== Vitis vinifera VIT_04s0008g00810, Mitochondrial ATP synthase subunit G protein ==

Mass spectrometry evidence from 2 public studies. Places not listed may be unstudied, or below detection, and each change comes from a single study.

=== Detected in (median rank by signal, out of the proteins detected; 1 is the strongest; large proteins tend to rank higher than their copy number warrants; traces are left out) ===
  young leaf (Vitis vinifera with Grapevine red blotch virus)  #1400 of 2400 (1 study)
  young leaf  #1400 of 2400 (1 study)
  leaf  #1400 of 2300 (1 study)
  leaf (Vitis vinifera with Grapevine red blotch virus)  #2000 of 3000 (1 study)

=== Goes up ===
  berry mesocarp of Niagara Rosada grapevine | post-veraison vs veraison | 1.8-fold (n=3)